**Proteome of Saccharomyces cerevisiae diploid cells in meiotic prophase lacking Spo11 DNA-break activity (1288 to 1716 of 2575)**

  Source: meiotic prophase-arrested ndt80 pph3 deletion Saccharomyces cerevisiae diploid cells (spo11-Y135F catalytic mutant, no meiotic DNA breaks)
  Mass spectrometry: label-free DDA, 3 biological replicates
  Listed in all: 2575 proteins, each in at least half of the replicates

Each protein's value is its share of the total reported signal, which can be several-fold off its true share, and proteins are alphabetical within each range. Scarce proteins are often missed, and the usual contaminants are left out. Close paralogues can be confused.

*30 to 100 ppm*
Gene	Accession	Protein name
AAD16	Q02895	Putative aryl-alcohol dehydrogenase AAD16
ABP140	Q08641	tRNA(Thr) (cytosine(32)-N(3))-methyltransferase
ACL4	Q03771	Assembly chaperone of RPL4
ADK2	P26364	GTP:AMP phosphotransferase, mitochondrial
ADP1	P25371	Probable ATP-dependent permease
AIM29	P36154	Altered inheritance rate of mitochondria protein 29
AIM3	P38266	Altered inheritance of mitochondria protein 3
AIM46	P38885	Altered inheritance of mitochondria protein 46, mitochondrial
AIM6	Q07716	Altered inheritance of mitochondria protein 6
ALG12	P53730	Dol-P-Man:Man(7)GlcNAc(2)-PP-Dol alpha-1,6-mannosyltransferase
ALG13	P53178	UDP-N-acetylglucosamine transferase subunit ALG13
AOS1	Q06624	DNA damage tolerance protein RHC31
APE1	P14904	Vacuolar aminopeptidase 1
APL6	P46682	AP-3 complex subunit beta
ARD1	P07347	N-terminal acetyltransferase A complex catalytic subunit ARD1
ARF2	P19146	ADP-ribosylation factor 2
ARG7	Q04728	Arginine biosynthesis bifunctional protein ArgJ, mitochondrial
ARO10	Q06408	Transaminated amino acid decarboxylase
ARP4	P80428	Actin-related protein 4
ATG23	Q06671	Autophagy-related protein 23
ATG45	P40543	Autophagy receptor ATG45
ATH1	P48016	Periplasmic acid trehalase ATH1
ATP11	P32453	Protein ATP11, mitochondrial
ATP12	P22135	Protein ATP12, mitochondrial
BNI1	P41832	Protein BNI1
BOS1	P25385	Protein transport protein BOS1
BPT1	P14772	Bile pigment transporter 1
CAB3	P36076	Coenzyme A biosynthesis protein 3
CAF20	P12962	Cap-associated protein CAF20
CAT8	P39113	Regulatory protein CAT8
CBC2	Q08920	Nuclear cap-binding protein subunit 2
CBF1	P17106	Centromere-binding protein 1
CBP3	P21560	Protein CBP3, mitochondrial
CBP6	P07253	Cytochrome B pre-mRNA-processing protein 6
CCC1	P47818	Protein CCC1
CDA2	Q06703	Chitin deacetylase 2
CDC14	Q00684	Tyrosine-protein phosphatase CDC14
CDC16	P09798	Anaphase-promoting complex subunit CDC16
CDC55	Q00362	Protein phosphatase PP2A regulatory subunit B
CDC73	Q06697	Cell division control protein 73
CEG1	Q01159	mRNA-capping enzyme subunit alpha
CEM1	P39525	3-oxoacyl-[acyl-carrier-protein] synthase homolog
CHZ1	P40019	Histone H2A.Z-specific chaperone CHZ1
CIC1	P38779	Proteasome-interacting protein CIC1
CKB1	P43639	Casein kinase II subunit beta
CNB1	P25296	Calcineurin subunit B
COQ1	P18900	Hexaprenyl pyrophosphate synthase, mitochondrial
CPR7	P47103	Peptidyl-prolyl cis-trans isomerase CYP7
CRG1	P38892	Probable S-adenosylmethionine-dependent methyltransferase CRG1
CRH1	P53301	Congo red hypersensitive protein 1
CTF4	Q01454	DNA polymerase alpha-binding protein
CTR9	P89105	RNA polymerase-associated protein CTR9
CUE1	P38428	Coupling of ubiquitin conjugation to ER degradation protein 1
CUE4	Q04201	CUE domain-containing protein CUE4
CYB5	P40312	Cytochrome b5
CYR1	P08678	Adenylate cyclase
DAP1	Q12091	Damage response protein 1
DET1	Q99288	Broad-range acid phosphatase DET1
DID2	P69771	Vacuolar protein-sorting-associated protein 46
DJP1	P40564	DnaJ-like protein 1
DMA2	P53924	E3 ubiquitin-protein ligase DMA2
DSD1	P53095	D-serine dehydratase
DSL1	P53847	Protein transport protein DSL1
EDC3	P39998	Enhancer of mRNA-decapping protein 3
ELO3	P40319	Fatty acid elongase 3
EMC2	P47133	ER membrane protein complex subunit 2
EMG1	Q06287	Ribosomal RNA small subunit methyltransferase NEP1
ERB1	Q04660	Ribosome biogenesis protein ERB1
ERG11	P10614	Lanosterol 14-alpha demethylase CYP51
ERG8	P24521	Phosphomevalonate kinase
ERO1	Q03103	Endoplasmic oxidoreductin-1
ERP4	Q12450	Protein ERP4
ERV46	P39727	ER-derived vesicles protein ERV46
EXO84	P38261	Exocyst complex component EXO84
FAT1	P38225	Very long-chain fatty acid transport protein
FBP26	P32604	Fructose-2,6-bisphosphatase
FMP10	P40098	Uncharacterized mitochondrial membrane protein FMP10
FMP46	P36141	Putative redox protein FMP46, mitochondrial
FSF1	Q12029	Sideroflexin FSF1
FTH1	P38310	Iron transporter FTH1
GCD1	P09032	Translation initiation factor eIF2B subunit gamma
GCD2	P12754	Translation initiation factor eIF2B subunit delta
GCD6	P32501	Translation initiation factor eIF2B subunit epsilon
GCD7	P32502	Translation initiation factor eIF2B subunit beta
GCN3	P14741	Translation initiation factor eIF2B subunit alpha
GEA2	P39993	ARF guanine-nucleotide exchange factor 2
GET2	P40056	Golgi to ER traffic protein 2
GID7	P25569	GID complex subunit 7
GIM5	Q04493	Prefoldin subunit 5
GLG1	P36143	Glycogenin-1
GLG2	P47011	Glycogenin-2
GLO3	P38682	ADP-ribosylation factor GTPase-activating protein GLO3
GMC1	Q04399	Putative multicopper oxidase GMC1
GPI17	Q04080	GPI transamidase component GPI17
GRX3	Q03835	Monothiol glutaredoxin-3
GSC2	P40989	1,3-beta-glucan synthase component GSC2
GUP1	P53154	Membrane-bound O-acyltransferase GUP1
HAM1	P47119	Inosine triphosphate pyrophosphatase
HAS1	Q03532	ATP-dependent RNA helicase HAS1
HAT2	P39984	Histone acetyltransferase type B subunit 2
HBS1	P32769	Elongation factor 1 alpha-like protein
HEM14	P40012	Protoporphyrinogen oxidase
HGH1	P48362	Protein HGH1
HMT1	P38074	Protein arginine N-methyltransferase 1
HNT1	Q04344	Adenosine 5'-monophosphoramidase HNT1
HPA2	Q06592	Histone acetyltransferase HPA2
HRI1	Q05905	Protein HRI1
HRK1	Q08732	Serine/threonine-protein kinase HRK1
HRR25	P29295	Casein kinase I homolog HRR25
HSE1	P38753	Class E vacuolar protein-sorting machinery protein HSE1
HSP31	Q04432	Glutathione-independent glyoxalase HSP31
HXT5	P38695	Probable glucose transporter HXT5
IMH1	Q06704	Golgin IMH1
IML2	P47031	Inclusion body clearance protein IML2
IMP2'	P32351	Sugar utilization regulatory protein IMP2
IST1	P53843	Vacuolar protein sorting-associated protein IST1
KAP104	P38217	Importin subunit beta-2
KIN1	P13185	Serine/threonine protein kinase KIN1
KRE33	P53914	RNA cytidine acetyltransferase
LAG2	Q92325	Cullin-associated NEDD8-dissociated protein 1 homolog
LDO16	P40219	Lipid droplet organization protein LDO16
LEC1	Q06839	PX domain-containing protein LEC1
LEO1	P38439	RNA polymerase-associated protein LEO1
LEU2	P04173	3-isopropylmalate dehydrogenase
LEU9	Q12166	2-isopropylmalate synthase 2, mitochondrial
LPX1	Q12405	Peroxisomal membrane protein LPX1
LSB1	P53281	LAS seventeen-binding protein 1
LSG1	P53145	Large subunit GTPase 1
LSM2	P38203	LSM complex subunit LSM2
LSM4	P40070	LSM complex subunit LSM4
LSM6	Q06406	LSM complex subunit LSM6
LYS9	P38999	Saccharopine dehydrogenase [NADP(+), L-glutamate-forming]
MBA1	P38300	Inner membrane mitoribosome receptor MBA1, mitochondrial
MBR1	P23493	Mitochondrial biogenesis regulation protein 1
MCH1	Q07376	Probable transporter MCH1
MCM4	P30665	DNA replication licensing factor MCM4
MCM6	P53091	DNA replication licensing factor MCM6
MDL2	P33311	ATP-dependent permease MDL2, mitochondrial
MDN1	Q12019	Midasin
MET12	P46151	Methylenetetrahydrofolate reductase 1
MET3	P08536	Sulfate adenylyltransferase
MGA2	P40578	Protein MGA2
MGR1	P25573	Mitochondrial inner membrane i-AAA protease supercomplex subunit MGR1
MIX17	Q03667	Mitochondrial intermembrane space cysteine motif-containing protein MIX17
MLP1	Q02455	Protein MLP1
MOT1	P32333	TATA-binding protein-associated factor MOT1
MPD1	Q12404	Protein disulfide-isomerase MPD1
MPD2	Q99316	Protein disulfide isomerase MPD2
MRP1	P10662	Small ribosomal subunit protein mS43
MRP51	Q02950	Small ribosomal subunit protein bS1m
MRP7	P12687	Large ribosomal subunit protein bL27m
MRPL13	Q02204	Large ribosomal subunit protein mL50
MRPL15	P36523	Large ribosomal subunit protein mL57
MRPL35	Q06678	Large ribosomal subunit protein mL38
MRPL4	P36517	Large ribosomal subunit protein uL29m
MRPL40	P36534	Large ribosomal subunit protein uL24m
MRPL50	P53724	Large ribosomal subunit protein bL9m
MRPL6	P32904	Large ribosomal subunit protein uL6m
MRPL7	P36519	Large ribosomal subunit protein uL5m
MRPS35	P53292	Small ribosomal subunit protein mS45
MRPS8	Q03799	Small ribosomal subunit protein uS8m
MRT4	P33201	Ribosome assembly factor MRT4
MSC6	Q08818	Meiotic sister-chromatid recombination protein 6, mitochondrial
MSH2	P25847	DNA mismatch repair protein MSH2
MSS51	P32335	Protein MSS51, mitochondrial
MTR4	P47047	ATP-dependent RNA helicase DOB1
MVP1	P40959	Sorting nexin MVP1
MXR2	P25566	Peptide methionine sulfoxide reductase 2
MYO3	P36006	Myosin-3
NAM2	P11325	Leucine--tRNA ligase, mitochondrial
NAM9	P27929	Small ribosomal subunit protein uS4m
NCR1	Q12200	NPC intracellular sterol transporter 1-related protein 1
NDC1	P32500	Nucleoporin NDC1
NOC2	P39744	Nucleolar complex protein 2
NOG1	Q02892	Nucleolar GTP-binding protein 1
NOP12	Q08208	Nucleolar protein 12
NOP7	P53261	Pescadillo homolog
NPL6	P32832	Chromatin structure-remodeling complex subunit RSC7
NPY1	P53164	NAD-capped RNA hydrolase NPY1
NRD1	P53617	Protein NRD1
NSG2	P53898	Protein NSG2
NTH2	P35172	Probable trehalase
NUP120	P35729	Nucleoporin NUP120
NUP145	P49687	Nucleoporin NUP145
NUP170	P38181	Nucleoporin NUP170
NUP188	P52593	Nucleoporin NUP188
NUP84	P52891	Nucleoporin NUP84
OPI10	Q08202	Protein OPI10
OSH2	Q12451	Oxysterol-binding protein homolog 2
PAM17	P36147	Presequence translocated-associated motor subunit PAM17, mitochondrial
PAN5	P38787	2-dehydropantoate 2-reductase
PAT1	P25644	Deadenylation-dependent mRNA-decapping factor PAT1
PBA1	Q05778	Proteasome chaperone 1
PBN1	P25580	Protein PBN1
PBS2	P08018	MAP kinase kinase PBS2
PCT1	P13259	Choline-phosphate cytidylyltransferase
PDE2	P06776	3',5'-cyclic-nucleotide phosphodiesterase 2
PDR11	P40550	ATP-dependent permease PDR11
PFK26	P40433	6-phosphofructo-2-kinase 1
PIH1	P38768	Protein interacting with Hsp90 1
PKC1	P24583	Protein kinase C-like 1
PMR1	P13586	Calcium-transporting ATPase 1
POL12	P38121	DNA polymerase alpha subunit B
POL2	P21951	DNA polymerase epsilon catalytic subunit A
PPZ2	P33329	Serine/threonine-protein phosphatase PP-Z2
PRM15	Q03262	Phosphoribomutase
PRP19	P32523	Pre-mRNA-processing factor 19
PRP43	P53131	Pre-mRNA-splicing factor ATP-dependent RNA helicase PRP43
PSE1	P32337	Importin subunit beta-3
PSG1	P36081	PMA1 stabilization in the Golgi protein 1
PSP2	P50109	Protein PSP2
PTA1	Q01329	Pre-tRNA-processing protein PTA1
PTC7	P38797	Protein phosphatase 2C homolog 7, mitochondrial
PTI1	P39927	Protein PTI1
PUF3	Q07807	mRNA-binding protein PUF3
PUS7	Q08647	Multisubstrate pseudouridine synthase 7
PXA2	P34230	Peroxisomal long-chain fatty acid import protein 1
PXL1	P36166	Paxillin-like protein 1
RBG2	P53295	Ribosome-interacting GTPase 2
RBK1	P25332	Ribokinase
RCF2	P53721	Respiratory supercomplex factor 2, mitochondrial
REH1	Q06709	Cytoplasmic 60S subunit biogenesis factor REH1
REP1	P03871	Partitioning protein REP1
REP2	P03872	Partitioning protein REP2
RET3	P53600	Coatomer subunit zeta
REX2	P54964	Oligoribonuclease, mitochondrial
RFC2	P40348	Replication factor C subunit 2
RFC3	P38629	Replication factor C subunit 3
RFC5	P38251	Replication factor C subunit 5
RFS1	P38234	Protein RFS1
RML2	P32611	Large ribosomal subunit protein uL2m
RNA14	P25298	mRNA 3'-end-processing protein RNA14
RPB10	P22139	DNA-directed RNA polymerases I, II, and III subunit RPABC5
RPB3	P16370	DNA-directed RNA polymerase II subunit RPB3
RPC10	P40422	DNA-directed RNA polymerases I, II, and III subunit RPABC4
RPL36A	P05745	Large ribosomal subunit protein eL36A
RRB1	Q04225	Ribosome assembly protein RRB1
RRP4	P38792	Exosome complex component RRP4
RRP9	Q06506	Ribosomal RNA-processing protein 9
RRS1	Q08746	Regulator of ribosome biosynthesis
RSC6	P25632	Chromatin structure-remodeling complex protein RSC6
RSC9	Q03124	Chromatin structure-remodeling complex subunit RSC9
RSM10	Q03201	Small ribosomal subunit protein uS10m
RSM23	Q01163	Small ribosomal subunit protein mS29
RSM24	Q03976	Small ribosomal subunit protein mS35
RSM7	P47150	Small ribosomal subunit protein uS7m
RTC5	Q12108	Restriction of telomere capping protein 5
RTS1	P38903	Serine/threonine-protein phosphatase 2A 56 kDa regulatory subunit delta isoform
RTT106	P40161	Histone chaperone RTT106
SCO2	P38072	Protein SCO2, mitochondrial
SEC1	P30619	Protein transport protein SEC1
SEC22	P22214	Protein transport protein SEC22
SEC3	P33332	Exocyst complex component SEC3
SEH1	P53011	Nucleoporin SEH1
SFH1	Q06168	Chromatin structure-remodeling complex subunit SFH1
SFT2	P38166	Protein transport protein SFT2
SGN1	P40561	RNA-binding protein SGN1
SHE3	P38272	SWI5-dependent HO expression protein 3
SHS1	Q07657	Seventh homolog of septin 1
SIL1	Q08199	Nucleotide exchange factor SIL1
SIT4	P20604	Serine/threonine-protein phosphatase PP1-1
SLY1	P22213	Protein SLY1
SMB1	P40018	Small nuclear ribonucleoprotein-associated protein B
SMM1	P53720	tRNA-dihydrouridine(20) synthase [NAD(P)+]
SNO1	Q03144	Pyridoxal 5'-phosphate synthase subunit SNO1
SOK1	P40317	Protein SOK1
SOL1	P50278	6-phosphogluconolactonase-like protein 1
SPC110	P32380	Spindle pole body component 110
SPC3	Q12133	Signal peptidase complex subunit 3
SPO13	P23624	Meiosis-specific protein SPO13
SPS19	P32573	Peroxisomal 2,4-dienoyl-CoA reductase SPS19 [(3E)-enoyl-CoA-producing]
SPT4	P32914	Transcription elongation factor SPT4
SRO7	Q12038	Lethal(2) giant larvae protein homolog SRO7
SSM4	P40318	ERAD-associated E3 ubiquitin-protein ligase DOA10
SSP120	P39931	Protein SSP120
SSQ1	Q05931	Iron-sulfur cluster biogenesis chaperone, mitochondrial
SWI3	P32591	SWI/SNF complex subunit SWI3
SWP1	Q02795	Dolichyl-diphosphooligosaccharide--protein glycosyltransferase subunit SWP1
SXM1	Q04175	Importin beta SMX1
TAF10	Q12030	SAGA complex/transcription factor TFIID complex subunit TAF10
TAN1	P53072	tRNA acetyltransferase TAN1
TDA10	P42938	Probable ATP-dependent kinase TDA10
TFG1	P41895	Transcription initiation factor IIF subunit alpha
THO2	P53552	THO complex subunit 2
TMA64	Q04600	Translation machinery-associated protein 64
TOA2	P32774	Transcription initiation factor IIA subunit 2
TOH1	P46992	Probable circularly permuted 1,3-beta-glucanase YJL171C
TPS3	P38426	Trehalose synthase complex regulatory subunit TPS3
TSC13	Q99190	Very-long-chain enoyl-CoA reductase
UBC4	P15731	Ubiquitin-conjugating enzyme E2 4
UBP1	P25037	Ubiquitin carboxyl-terminal hydrolase 1
UBP14	P38237	Ubiquitin carboxyl-terminal hydrolase 14
UBP3	Q01477	Ubiquitin carboxyl-terminal hydrolase 3
UBX2	Q04228	UBX domain-containing protein 2
UIP4	Q08926	ULP1-interacting protein 4
UME1	Q03010	Transcriptional regulatory protein UME1
UMP1	P38293	Proteasome maturation factor UMP1
URA6	P15700	Uridylate kinase
URE2	P23202	Transcriptional regulator URE2
USO1	P25386	Intracellular protein transport protein USO1
VAC14	Q06708	Vacuole morphology and inheritance protein 14
VHS2	P40463	Protein VHS2
VMA7	P39111	V-type proton ATPase subunit F
VPS29	P38759	Vacuolar protein sorting-associated protein 29
VPS74	Q06385	Vacuolar protein sorting-associated protein 74
YAP1801	P38856	Clathrin coat assembly protein AP180A
YBR062C	P38239	Uncharacterized RING finger protein YBR062C
YCF1	P39109	Metal resistance protein YCF1
YCK2	P23292	Casein kinase I homolog 2
YDL086W	Q07505	Putative carboxymethylenebutenolidase
YDL144C	Q07589	Uncharacterized protein YDL144C
YER010C	P40011	4-hydroxy-4-methyl-2-oxoglutarate aldolase
YHR033W	P38690	Uncharacterized protein YHR033W
YHR097C	P38809	Uncharacterized protein YHR097C
YJL218W	P40892	Putative acetyltransferase YJL218W
YJR142W	P47173	Uncharacterized protein YJR142W
YJR149W	P47177	Putative nitronate monooxygenase
YKL033W-A	Q86ZR7	Probable pseudouridine-5'-phosphatase YKL033W-A
YKL107W	P34251	Uncharacterized oxidoreductase YKL107W
YKR005C	Q02203	Uncharacterized protein YKR005C
YKR070W	P36151	Mitochondrial hydrolase YKR070W
YLR118C	Q12354	Acyl-protein thioesterase 1
YLR179C	Q06252	Uncharacterized protein YLR179C
YLR225C	Q05948	Uncharacterized SVF1-like protein YLR225C
YMC1	P32331	Mitochondrial glycine transporter YMC1
YML079W	Q03629	Uncharacterized protein YML079W
YML131W	Q03102	Uncharacterized membrane protein YML131W
YML6	P51998	Large ribosomal subunit protein uL4m
YNL040W	P53960	Putative alanyl-tRNA editing protein alaX
YPD1	Q07688	Phosphorelay intermediate protein YPD1
YRA2	P36036	RNA annealing protein YRA2
YRB2	P40517	Ran-specific GTPase-activating protein 2
YTA12	P40341	Mitochondrial inner membrane m-AAA protease component YTA12
YTA7	P40340	ATPase histone chaperone YTA7
YUH1	P35127	Ubiquitin carboxyl-terminal hydrolase YUH1
ZRC1	P20107	Vacuolar zinc transporter ZRC1

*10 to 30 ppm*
Gene name	Protein id	Description
ADH4	P10127	Alcohol dehydrogenase 4
AFG3	P39925	Mitochondrial inner membrane m-AAA protease component YTA10
AIM19	P40502	Altered inheritance of mitochondria protein 19, mitochondrial
APL2	P36000	AP-1 complex subunit beta-1
APL4	Q12028	AP-1 complex subunit gamma-1
APM3	P38153	AP-3 complex subunit mu
BOI2	P39969	BEM1-interacting protein 2
BPL1	P48445	Biotin--protein ligase
BRX1	Q08235	Ribosome biogenesis protein BRX1
BUG1	Q12191	Binder of USO1 and GRH1 protein 1
CAF40	P53829	Protein CAF40
CCS1	P40202	Superoxide dismutase 1 copper chaperone
CET1	O13297	mRNA-capping enzyme subunit beta
COA6	Q3E846	Cytochrome c oxidase assembly factor 6
CSE1	P33307	Importin alpha re-exporter
CSR1	Q06705	Phosphatidylinositol transfer protein CSR1
DAS1	P47005	F-box protein DAS1
DFG5	Q05031	Mannan endo-1,6-alpha-mannosidase DFG5
DON1	Q05610	Donuts protein 1
DPB4	Q04603	DNA polymerase epsilon subunit D
DUG2	P38149	Probable di- and tripeptidase DUG2
DUR1,2	P32528	Urea amidolyase
ECM4	P36156	Glutathione S-transferase omega-like 2
ELP2	P42935	Elongator complex protein 2
FAR11	P53917	Factor arrest protein 11
FAR3	P46671	Factor arrest protein 3
FOL2	P51601	GTP cyclohydrolase 1
GAS3	Q03655	Probable 1,3-beta-glucanosyltransferase GAS3
GRE2	Q12068	NADPH-dependent methylglyoxal reductase GRE2
HMX1	P32339	Heme-binding protein HMX1
HUL5	P53119	E3 ubiquitin-protein ligase HUL5
IGO1	P53897	mRNA stability protein IGO1
ISN1	Q99312	IMP-specific 5'-nucleotidase 1
KTR3	P38130	Probable mannosyltransferase KTR3
MAF1	P41910	Repressor of RNA polymerase III transcription MAF1
MAM3	Q12296	Protein MAM3
MCD4	P36051	GPI ethanolamine phosphate transferase 1
MCM7	P38132	DNA replication licensing factor MCM7
MET13	P53128	Methylenetetrahydrofolate reductase 2
MET22	P32179	3'(2'),5'-bisphosphate nucleotidase
MOG1	P47123	Nuclear import protein MOG1
MON2	P48563	Protein MON2
MOT2	P34909	General negative regulator of transcription subunit 4
MRP13	P12686	Small ribosomal subunit protein mS27
MRPL3	P36516	Large ribosomal subunit protein mL44
MRPS17	Q03246	Small ribosomal subunit protein uS17m
NIP7	Q08962	60S ribosome subunit biogenesis protein NIP7
NOT5	Q12514	General negative regulator of transcription subunit 5
NPA3	P47122	GPN-loop GTPase 1
NUP116	Q02630	Nucleoporin NUP116/NSP116
NUP49	Q02199	Nucleoporin NUP49/NSP49
NUP60	P39705	Nucleoporin NUP60
NUP85	P46673	Nucleoporin NUP85
PKP1	P40530	[Pyruvate dehydrogenase (acetyl-transferring)] kinase 1, mitochondrial
PPX1	P38698	Polyphosphatase
PPZ1	P26570	Serine/threonine-protein phosphatase PP-Z1
PRI1	P10363	DNA primase small subunit
PTC5	Q12511	[Pyruvate dehydrogenase [acetyl-transferring]]-phosphatase 1, mitochondrial
RFC4	P40339	Replication factor C subunit 4
RKM1	Q08961	Ribosomal lysine N-methyltransferase 1
RMD5	Q12508	E3 ubiquitin-protein ligase RMD5
RPB11	P38902	DNA-directed RNA polymerase II subunit RPB11
RPC19	P28000	DNA-directed RNA polymerases I and III subunit RPAC2
RPL9B	P51401	Large ribosomal subunit protein uL6B
RSC4	Q02206	Chromatin structure-remodeling complex subunit RSC4
RSM19	P53733	Small ribosomal subunit protein uS19m
RTT103	Q05543	Regulator of Ty1 transposition protein 103
RXT2	P38255	Transcriptional regulatory protein RXT2
SAE3	P89114	Pachytene arrest protein SAE3
SCO1	P23833	Protein SCO1, mitochondrial
SGT1	Q08446	Protein SGT1
SLZ1	P40167	Sporulation-specific with a leucine zipper motif protein 1
SMF3	Q12078	Iron transporter SMF3
SML1	Q04964	Ribonucleotide reductase inhibitor protein SML1
SPO24	Q3E752	Sporulation protein 24
SRO9	P25567	RNA-binding protein SRO9
STB3	Q12427	Protein STB3
STT4	P37297	Phosphatidylinositol 4-kinase STT4
STV1	P37296	V-type proton ATPase subunit a, Golgi isoform
SUA5	P32579	Threonylcarbamoyl-AMP synthase
TAF12	Q03761	SAGA complex/transcription factor TFIID complex subunit TAF12
TAF14	P35189	Transcription initiation factor TFIID subunit 14
TAF5	P38129	SAGA complex/transcription factor TFIID complex subunit TAF5
TPT1	Q12272	tRNA 2'-phosphotransferase
TRP1	P00912	N-(5'-phosphoribosyl)anthranilate isomerase
TSR1	Q07381	Ribosome biogenesis protein TSR1
UTP20	P35194	U3 small nucleolar RNA-associated protein 20
YDR391C	Q04170	Uncharacterized protein YDR391C
YDR476C	Q03362	Uncharacterized protein YDR476C
YER134C	P40081	Putative magnesium-dependent phosphatase YER134C
YKL100C	P34248	Probable intramembrane protease YKL100C
YPI1	P43587	Type 1 phosphatases regulator YPI1
ZPS1	Q12512	Protein ZPS1